TRMT2A tRNA methyltransferase 2 homolog A, Chlorocebus sabaeus

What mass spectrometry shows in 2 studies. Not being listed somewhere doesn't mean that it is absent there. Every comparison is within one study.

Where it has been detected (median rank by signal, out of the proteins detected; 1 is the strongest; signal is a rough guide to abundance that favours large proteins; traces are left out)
* COS-7 cells [#2700 of 7900 (1 study)]
* Vero E6 cells (Chlorocebus sabaeus with Severe acute respiratory syndrome coronavirus 2) [#2800 of 6100 (1 study)]
* Vero E6 cells [#2800 of 6100 (1 study)]